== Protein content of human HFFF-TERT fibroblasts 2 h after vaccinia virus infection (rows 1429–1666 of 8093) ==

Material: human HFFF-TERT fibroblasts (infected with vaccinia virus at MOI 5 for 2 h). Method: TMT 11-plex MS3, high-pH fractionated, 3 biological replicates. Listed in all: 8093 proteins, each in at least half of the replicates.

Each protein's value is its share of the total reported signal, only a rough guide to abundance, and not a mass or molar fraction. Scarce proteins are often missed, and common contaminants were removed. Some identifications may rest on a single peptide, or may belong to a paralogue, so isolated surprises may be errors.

- ELAC2 (Zinc phosphodiesterase ELAC protein 2) [170 ppm]
- FSTL1 (Follistatin-related protein 1) [170 ppm]
- CPSF6 (Cleavage and polyadenylation specificity factor subunit 6) [170 ppm]
- ATP6V1C1 (V-type proton ATPase subunit C 1) [170 ppm]
- PNPLA6 (Patatin-like phospholipase domain-containing protein 6) [170 ppm]
- NAPA (Alpha-soluble NSF attachment protein) [170 ppm]
- PPP1R10 (Serine/threonine-protein phosphatase 1 regulatory subunit 10) [170 ppm]
- POLR1A (DNA-directed RNA polymerase I subunit RPA1) [170 ppm]
- MMP14 (Matrix metalloproteinase-14) [170 ppm]
- GTF2F1 (General transcription factor IIF subunit 1) [170 ppm]
- LAMA4 (Laminin subunit alpha-4) [170 ppm]
- HSD17B10 (3-hydroxyacyl-CoA dehydrogenase type-2) [170 ppm]
- WBP11 (WW domain-binding protein 11) [170 ppm]
- CBS (Cystathionine beta-synthase) [170 ppm]
- RPS15A (Small ribosomal subunit protein uS8) [170 ppm]
- PEPD (Xaa-Pro dipeptidase) [170 ppm]
- PHPT1 (14 kDa phosphohistidine phosphatase) [170 ppm]
- DLG5 (Disks large homolog 5) [170 ppm]
- EIF4E (Eukaryotic translation initiation factor 4E) [170 ppm]
- SF3A3 (Splicing factor 3A subunit 3) [170 ppm]
- SYNM (Synemin) [170 ppm]
- ZMYND8 (MYND-type zinc finger-containing chromatin reader ZMYND8) [170 ppm]
- NEFM (Neurofilament medium polypeptide) [170 ppm]
- RBM26 (RNA-binding protein 26) [170 ppm]
- COG1 (Conserved oligomeric Golgi complex subunit 1) [170 ppm]
- DDX54 (ATP-dependent RNA helicase DDX54) [170 ppm]
- GORASP2 (Golgi reassembly-stacking protein 2) [170 ppm]
- PPP4R1 (Serine/threonine-protein phosphatase 4 regulatory subunit 1) [170 ppm]
- CPOX (Oxygen-dependent coproporphyrinogen-III oxidase, mitochondrial) [170 ppm]
- AGL (Glycogen debranching enzyme) [170 ppm]
- EMD (Emerin) [170 ppm]
- H6PD (GDH/6PGL endoplasmic bifunctional protein) [170 ppm]
- SDHA (Succinate dehydrogenase [ubiquinone] flavoprotein subunit, mitochondrial) [170 ppm]
- OSBPL8 (Oxysterol-binding protein-related protein 8) [170 ppm]
- DDR2 (Discoidin domain-containing receptor 2) [170 ppm]
- CAT (Catalase) [170 ppm]
- SCARB2 (Lysosome membrane protein 2) [170 ppm]
- FARP1 (FERM, ARHGEF and pleckstrin domain-containing protein 1) [170 ppm]
- CUL4A (Cullin-4A) [170 ppm]
- CTR9 (RNA polymerase-associated protein CTR9 homolog) [170 ppm]
- PPP3CA (Protein phosphatase 3 catalytic subunit alpha) [170 ppm]
- SEMA3C (Semaphorin-3C) [170 ppm]
- ARF3 (ADP-ribosylation factor 3) [170 ppm]
- UBE2M (NEDD8-conjugating enzyme Ubc12) [170 ppm]
- HNRNPH3 (Heterogeneous nuclear ribonucleoprotein H3) [170 ppm]
- NFKB1 (Nuclear factor NF-kappa-B p105 subunit) [170 ppm]
- P3H3 (Prolyl 3-hydroxylase 3) [170 ppm]
- PPP1R7 (Protein phosphatase 1 regulatory subunit 7) [170 ppm]
- POP1 (Ribonucleases P/MRP protein subunit POP1) [170 ppm]
- PITPNA (Phosphatidylinositol transfer protein alpha isoform) [170 ppm]
- USP24 (Ubiquitin carboxyl-terminal hydrolase 24) [170 ppm]
- VCAN (Versican core protein) [170 ppm]
- SEC61A1 (Protein transport protein Sec61 subunit alpha isoform 1) [170 ppm]
- RANBP3 (Ran-binding protein 3) [170 ppm]
- ADD1 (Alpha-adducin) [170 ppm]
- MYL9 (Myosin regulatory light polypeptide 9) [170 ppm]
- RUFY1 (RUN and FYVE domain-containing protein 1) [170 ppm]
- NUDT5 (ADP-sugar pyrophosphatase) [170 ppm]
- PLAA (Phospholipase A-2-activating protein) [170 ppm]
- FLT1 (Vascular endothelial growth factor receptor 1) [170 ppm]
- SMG1 (Serine/threonine-protein kinase SMG1) [170 ppm]
- KPNA3 (Importin subunit alpha-4) [170 ppm]
- MAP7D3 (MAP7 domain-containing protein 3) [170 ppm]
- UAP1L1 (UDP-N-acetylhexosamine pyrophosphorylase-like protein 1) [170 ppm]
- PSMA2 (Proteasome subunit alpha type-2) [170 ppm]
- STUB1 (E3 ubiquitin-protein ligase CHIP) [170 ppm]
- ESF1 (ESF1 homolog) [170 ppm]
- ELAVL1 (ELAV-like protein 1) [170 ppm]
- PSMD5 (26S proteasome non-ATPase regulatory subunit 5) [170 ppm]
- NFKB2 (Nuclear factor NF-kappa-B p100 subunit) [170 ppm]
- NUDCD1 (NudC domain-containing protein 1) [170 ppm]
- HSD17B12 (Very-long-chain 3-oxoacyl-CoA reductase) [170 ppm]
- NUCKS1 (Nuclear ubiquitous casein and cyclin-dependent kinase substrate 1) [170 ppm]
- CDK11B (Cyclin-dependent kinase 11B) [170 ppm]
- SRPRB (Signal recognition particle receptor subunit beta) [160 ppm]
- PPP6R3 (Serine/threonine-protein phosphatase 6 regulatory subunit 3) [160 ppm]
- UBE3A (Ubiquitin-protein ligase E3A) [160 ppm]
- PNP (Purine nucleoside phosphorylase) [160 ppm]
- STK38 (Serine/threonine-protein kinase 38) [160 ppm]
- NFAT5 (Nuclear factor of activated T-cells 5) [160 ppm]
- SUGP2 (SURP and G-patch domain-containing protein 2) [160 ppm]
- TNRC6B (Trinucleotide repeat-containing gene 6B protein) [160 ppm]
- THOC1 (THO complex subunit 1) [160 ppm]
- TMTC3 (Protein O-mannosyl-transferase TMTC3) [160 ppm]
- DHX30 (ATP-dependent RNA helicase DHX30) [160 ppm]
- ATP2A3 (Sarcoplasmic/endoplasmic reticulum calcium ATPase 3) [160 ppm]
- SIPA1L1 (Signal-induced proliferation-associated 1-like protein 1) [160 ppm]
- NRDC (Nardilysin) [160 ppm]
- WASF2 (Actin-binding protein WASF2) [160 ppm]
- NUP50 (Nuclear pore complex protein Nup50) [160 ppm]
- PRRC2B (Protein PRRC2B) [160 ppm]
- DNAJB11 (DnaJ homolog subfamily B member 11) [160 ppm]
- TUBA3E (Tubulin alpha-3E chain) [160 ppm]
- CSTF2T (Cleavage stimulation factor subunit 2 tau variant) [160 ppm]
- ABR (Active breakpoint cluster region-related protein) [160 ppm]
- ATP6V1E1 (V-type proton ATPase subunit E 1) [160 ppm]
- PCNP (PEST proteolytic signal-containing nuclear protein) [160 ppm]
- IVD (Isovaleryl-CoA dehydrogenase, mitochondrial) [160 ppm]
- SPECC1 (Cytospin-B) [160 ppm]
- MAP1S (Microtubule-associated protein 1S) [160 ppm]
- OXCT1 (Succinyl-CoA:3-ketoacid coenzyme A transferase 1, mitochondrial) [160 ppm]
- COL14A1 (Collagen alpha-1(XIV) chain) [160 ppm]
- SEC24B (Protein transport protein Sec24B) [160 ppm]
- XAB2 (Pre-mRNA-splicing factor SYF1) [160 ppm]
- GAPVD1 (GTPase-activating protein and VPS9 domain-containing protein 1) [160 ppm]
- PDXDC1 (Pyridoxal-dependent decarboxylase domain-containing protein 1) [160 ppm]
- RAB11FIP5 (Rab11 family-interacting protein 5) [160 ppm]
- CLUH (Clustered mitochondria protein homolog) [160 ppm]
- TRRAP (Transformation/transcription domain-associated protein) [160 ppm]
- PRP4K (Serine/threonine-protein kinase PRP4 homolog) [160 ppm]
- EIF2D (Eukaryotic translation initiation factor 2D) [160 ppm]
- YTHDF3 (YTH domain-containing family protein 3) [160 ppm]
- ERGIC3 (Endoplasmic reticulum-Golgi intermediate compartment protein 3) [160 ppm]
- REEP5 (Receptor expression-enhancing protein 5) [160 ppm]
- BANF1 (Barrier-to-autointegration factor) [160 ppm]
- RAB14 (Ras-related protein Rab-14) [160 ppm]
- NUP155 (Nuclear pore complex protein Nup155) [160 ppm]
- PDIA5 (Protein disulfide-isomerase A5) [160 ppm]
- FNBP1 (Formin-binding protein 1) [160 ppm]
- SSBP1 (Single-stranded DNA-binding protein, mitochondrial) [160 ppm]
- DLAT (Dihydrolipoyllysine-residue acetyltransferase component of pyruvate dehydrogenase complex, mitochondrial) [160 ppm]
- PI4KA (Phosphatidylinositol 4-kinase alpha) [160 ppm]
- TUBB2A (Tubulin beta-2A chain) [160 ppm]
- DAP (Death-associated protein 1) [160 ppm]
- SEC24C (Protein transport protein Sec24C) [160 ppm]
- USP4 (Ubiquitin carboxyl-terminal hydrolase 4) [160 ppm]
- ZC3H11A (Zinc finger CCCH domain-containing protein 11A) [160 ppm]
- TFAM (Transcription factor A, mitochondrial) [160 ppm]
- RAD21 (Double-strand-break repair protein rad21 homolog) [160 ppm]
- UQCRC1 (Cytochrome b-c1 complex subunit 1, mitochondrial) [160 ppm]
- WDR44 (WD repeat-containing protein 44) [160 ppm]
- EXOC1 (Exocyst complex component 1) [160 ppm]
- RPL36AL (Ribosomal protein eL42-like) [160 ppm]
- OSBPL3 (Oxysterol-binding protein-related protein 3) [160 ppm]
- GFM1 (Elongation factor G, mitochondrial) [160 ppm]
- PPP2R1B (Serine/threonine-protein phosphatase 2A 65 kDa regulatory subunit A beta isoform) [160 ppm]
- ITSN2 (Intersectin-2) [160 ppm]
- STXBP3 (Syntaxin-binding protein 3) [160 ppm]
- CREBBP (CREB-binding protein) [160 ppm]
- SYMPK (Symplekin) [160 ppm]
- JAK1 (Tyrosine-protein kinase JAK1) [160 ppm]
- DTYMK (Thymidylate kinase) [160 ppm]
- GPATCH8 (G patch domain-containing protein 8) [160 ppm]
- DNM3 (Dynamin-3) [160 ppm]
- PTBP3 (Polypyrimidine tract-binding protein 3) [160 ppm]
- CBX3 (Chromobox protein homolog 3) [160 ppm]
- SRGAP2 (SLIT-ROBO Rho GTPase-activating protein 2) [160 ppm]
- DIAPH3 (Protein diaphanous homolog 3) [160 ppm]
- NUP107 (Nuclear pore complex protein Nup107) [160 ppm]
- STIM1 (Stromal interaction molecule 1) [160 ppm]
- LYAR (Cell growth-regulating nucleolar protein) [160 ppm]
- HERC4 (Probable E3 ubiquitin-protein ligase HERC4) [160 ppm]
- ECE1 (Endothelin-converting enzyme 1) [160 ppm]
- AAK1 (AP2-associated protein kinase 1) [160 ppm]
- DLGAP5 (Disks large-associated protein 5) [160 ppm]
- MFGE8 (Lactadherin) [160 ppm]
- DECR1 (2,4-dienoyl-CoA reductase [(3E)-enoyl-CoA-producing], mitochondrial) [160 ppm]
- GRSF1 (G-rich sequence factor 1) [160 ppm]
- EIF2AK4 (eIF-2-alpha kinase GCN2) [160 ppm]
- BAG2 (BAG family molecular chaperone regulator 2) [160 ppm]
- TPX2 (Targeting protein for Xklp2) [160 ppm]
- WAPL (Wings apart-like protein homolog) [160 ppm]
- ZCCHC8 (Zinc finger CCHC domain-containing protein 8) [160 ppm]
- SET (Protein SET) [160 ppm]
- TGFBI (Transforming growth factor-beta-induced protein ig-h3) [160 ppm]
- GLRX3 (Glutaredoxin-3) [160 ppm]
- PYCR1 (Pyrroline-5-carboxylate reductase 1, mitochondrial) [160 ppm]
- DNAJA1 (DnaJ homolog subfamily A member 1) [160 ppm]
- KLC2 (Kinesin light chain 2) [160 ppm]
- YAP1 (Transcriptional coactivator YAP1) [160 ppm]
- EDC3 (Enhancer of mRNA-decapping protein 3) [160 ppm]
- NOL11 (Nucleolar protein 11) [160 ppm]
- PSMD6 (26S proteasome non-ATPase regulatory subunit 6) [160 ppm]
- RAB1B (Ras-related protein Rab-1B) [160 ppm]
- ENPP1 (Ectonucleotide pyrophosphatase/phosphodiesterase family member 1) [160 ppm]
- NKRF (NF-kappa-B-repressing factor) [160 ppm]
- CHMP1A (Charged multivesicular body protein 1a) [160 ppm]
- OSBP (Oxysterol-binding protein 1) [160 ppm]
- JCAD (Junctional cadherin 5-associated protein) [160 ppm]
- RBMS2 (RNA-binding motif, single-stranded-interacting protein 2) [160 ppm]
- KPNA6 (Importin subunit alpha-7) [160 ppm]
- SNX2 (Sorting nexin-2) [160 ppm]
- ARFGEF2 (Brefeldin A-inhibited guanine nucleotide-exchange protein 2) [160 ppm]
- SNRPD3 (Small nuclear ribonucleoprotein Sm D3) [160 ppm]
- SH3BGRL3 (SH3 domain-binding glutamic acid-rich-like protein 3) [160 ppm]
- UPF2 (Regulator of nonsense transcripts 2) [160 ppm]
- ADA (Adenosine deaminase) [160 ppm]
- SCYL2 (SCY1-like protein 2) [160 ppm]
- MAP2K3 (Dual specificity mitogen-activated protein kinase kinase 3) [160 ppm]
- BMS1 (Ribosome biogenesis protein BMS1 homolog) [160 ppm]
- ITGB5 (Integrin beta-5) [160 ppm]
- PEX19 (Peroxisomal biogenesis factor 19) [160 ppm]
- SF3A2 (Splicing factor 3A subunit 2) [150 ppm]
- ZC3H13 (Zinc finger CCCH domain-containing protein 13) [150 ppm]
- OXSR1 (Serine/threonine-protein kinase OSR1) [150 ppm]
- SEC13 (Protein SEC13 homolog) [150 ppm]
- RAE1 (mRNA export factor RAE1) [150 ppm]
- SLC25A1 (Tricarboxylate transport protein, mitochondrial) [150 ppm]
- PAWR (PRKC apoptosis WT1 regulator protein) [150 ppm]
- RAB6A (Ras-related protein Rab-6A) [150 ppm]
- IRF2BPL (Probable E3 ubiquitin-protein ligase IRF2BPL) [150 ppm]
- POR (NADPH--cytochrome P450 reductase) [150 ppm]
- GNAS (Guanine nucleotide-binding protein G(s) subunit alpha isoforms XLas) [150 ppm]
- NDUFV1 (NADH dehydrogenase [ubiquinone] flavoprotein 1, mitochondrial) [150 ppm]
- GNS (N-acetylglucosamine-6-sulfatase) [150 ppm]
- DDX50 (ATP-dependent RNA helicase DDX50) [150 ppm]
- ARIH1 (E3 ubiquitin-protein ligase ARIH1) [150 ppm]
- PARN (Poly(A)-specific ribonuclease PARN) [150 ppm]
- BOP1 (Ribosome biogenesis protein BOP1) [150 ppm]
- PPP1R21 (Protein phosphatase 1 regulatory subunit 21) [150 ppm]
- NSD2 (Histone-lysine N-methyltransferase NSD2) [150 ppm]
- NCAPG (Condensin complex subunit 3) [150 ppm]
- WDR70 (WD repeat-containing protein 70) [150 ppm]
- PDHA1 (Pyruvate dehydrogenase E1 component subunit alpha, somatic form, mitochondrial) [150 ppm]
- COPE (Coatomer subunit epsilon) [150 ppm]
- PHIP (PH-interacting protein) [150 ppm]
- ITGA3 (Integrin alpha-3) [150 ppm]
- ARF4 (ADP-ribosylation factor 4) [150 ppm]
- MRTO4 (mRNA turnover protein 4 homolog) [150 ppm]
- MTPN (Myotrophin) [150 ppm]
- DNAJC8 (DnaJ homolog subfamily C member 8) [150 ppm]
- COG2 (Conserved oligomeric Golgi complex subunit 2) [150 ppm]
- CIP2A (Protein CIP2A) [150 ppm]
- SNAP23 (Synaptosomal-associated protein 23) [150 ppm]
- DICER1 (Endoribonuclease Dicer) [150 ppm]
- CHMP2B (Charged multivesicular body protein 2b) [150 ppm]
- NCOR1 (Nuclear receptor corepressor 1) [150 ppm]
- CELF1 (CUGBP Elav-like family member 1) [150 ppm]
- TTC1 (Tetratricopeptide repeat protein 1) [150 ppm]
- BAIAP2 (BAR/IMD domain-containing adapter protein 2) [150 ppm]
- ANKRD17 (Ankyrin repeat domain-containing protein 17) [150 ppm]
- POGLUT3 (Protein O-glucosyltransferase 3) [150 ppm]
- SLC4A1AP (Kanadaptin) [150 ppm]
- PPIL1 (Peptidyl-prolyl cis-trans isomerase-like 1) [150 ppm]
- SYAP1 (Synapse-associated protein 1) [150 ppm]
- TRIP4 (Activating signal cointegrator 1) [150 ppm]
- FUS (RNA-binding protein FUS) [150 ppm]
- VBP1 (Prefoldin subunit 3) [150 ppm]